Escherichia coli tonB (Protein TonB)

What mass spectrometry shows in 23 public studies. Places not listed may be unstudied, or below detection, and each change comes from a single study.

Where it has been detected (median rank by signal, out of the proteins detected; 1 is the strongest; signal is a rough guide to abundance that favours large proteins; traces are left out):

  cultured cells — no. 1200 of 2100 (12 studies, middle half 1100 to 1300)
  cultured cells (Escherichia coli with Escherichia virus T7) — no. 1600 of 2700 (1 study)
  cultured cells (Escherichia coli with Escherichia phage hildybeyeler) — no. 1700 of 2400 (1 study)
  biofilm — no. 1800 of 2500 (1 study)

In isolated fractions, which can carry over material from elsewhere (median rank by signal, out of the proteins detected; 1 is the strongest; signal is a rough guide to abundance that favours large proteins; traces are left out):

  cultured cells, membrane vesicles, gradient fraction 10 — no. 200 of 1100 (1 study)
  cultured cells, membrane vesicles — no. 260 of 1500 (1 study)
  cultured cells, membrane vesicles, gradient fraction 8 — no. 340 of 2000 (1 study)
  cultured cells, membranes — no. 350 of 1600 (2 studies, 210 to 480)
  cultured cells, membrane vesicles, gradient fraction 7 — no. 390 of 2000 (1 study)
  cultured cells, membrane vesicles, gradient fraction 11 — no. 410 of 1900 (1 study)
  cultured cells, membrane vesicles, gradient fraction 6 — no. 440 of 2000 (1 study)
  cultured cells, membrane vesicles, gradient fraction 5 — no. 500 of 2000 (1 study)
  cultured cells, membrane vesicles, gradient fraction 4 — no. 570 of 2000 (1 study)

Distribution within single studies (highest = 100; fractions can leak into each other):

  fractions of cultured cells: membrane vesicles 100, membrane vesicles, gradient fraction 10 94, membrane vesicles, gradient fraction 8 91, membrane vesicles, gradient fraction 7 79, down to membrane vesicles, gradient fraction 2 34

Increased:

  uropathogenic Escherichia coli CFT073 cells grown in MOPS glucose minimal medium; fur deletion vs wild type, anaerobic growth: 27-fold (n=3)
  uropathogenic Escherichia coli CFT073 cells grown in MOPS glucose minimal medium; fur ryhB double deletion vs wild type, anaerobic growth: 24-fold (n=3)
  uropathogenic Escherichia coli CFT073 cells grown in MOPS glucose minimal medium; fur ryhB double deletion vs wild type, aerobic growth: 4.3-fold (n=3)
  Escherichia coli K-12 MG1655 cells grown in MOPS glucose minimal medium; fur deletion vs wild type, anaerobic growth: 62-fold (n=3); this study has 4 more such comparisons
  Escherichia coli K-12 cells growing in LB; 45 min outgrowth vs stationary phase (0 min): 5-fold (n=2)
  Escherichia coli K-12 cells growing in LB; 90 min outgrowth vs stationary phase (0 min): 18-fold (n=2)
  Escherichia coli K-12 DH5α cells grown in M9LB medium; early stationary phase vs exponential phase: 1.4-fold (n=3)

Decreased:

  Escherichia coli MG1655 cultures; ssrA deletion vs wild type, mid-log in LB: 1.6-fold (n=3)
  Escherichia coli K-12 cells; norvaline added vs no addition, editing-deficient IleRS with clpB deletion: 1.6-fold (n=4)
  Escherichia coli K-12 cells; valine added vs no addition, editing-deficient IleRS: 1.7-fold (n=4)
  Escherichia coli K-12 cells; norvaline added vs no addition, editing-deficient IleRS: 1.9-fold (n=4)
  Escherichia coli K-12 MG1655 cells grown in Gutnick minimal medium and nitrogen-starved for 24 h; hfq deletion vs wild type: 1.5-fold (n=3)
  Escherichia coli ATCC 25922 cells grown in LB to early stationary phase; corramycin (0.125x MIC) vs DMSO: quantified only in DMSO control (n=4)
  soluble fraction of E. coli delta metC cells grown in minimal medium to stationary phase; Resc4 expression vs natural metC expression: quantified only in metC soluble (n=3)

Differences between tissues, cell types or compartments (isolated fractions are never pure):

  Escherichia coli K-12 MG1655 cells grown in LB to early stationary phase; Tris/SDS-soluble fraction vs Tris-soluble fraction: quantified only in SDS-soluble (n=3)